Title: RGD1307830 similar to cDNA sequence BC003331 in Rattus norvegicus

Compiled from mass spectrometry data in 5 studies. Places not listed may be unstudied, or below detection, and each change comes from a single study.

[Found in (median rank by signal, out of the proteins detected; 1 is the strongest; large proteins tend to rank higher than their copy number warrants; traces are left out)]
left ventricle; no. 2000 of 5400 (1 study)
right atrium; no. 2200 of 5700 (1 study)
left atrium; no. 2200 of 5600 (1 study)
neurointermediate lobe of pituitary; no. 2700 of 7800 (1 study)
right ventricle; no. 2300 of 5300 (1 study)
R28 cells; no. 2700 of 4200 (1 study)
cardiomyocytes; no. 3300 of 5500 (1 study)

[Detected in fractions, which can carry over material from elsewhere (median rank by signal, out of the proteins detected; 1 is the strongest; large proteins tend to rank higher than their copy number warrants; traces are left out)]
L6 myoblasts, membranes; no. 720 of 6200 (1 study)

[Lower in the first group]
membrane-enriched fraction of rat L6 myoblast cell line differentiated into myotubes | 7-day myotubes vs undifferentiated myoblasts | 1.3-fold (n=3)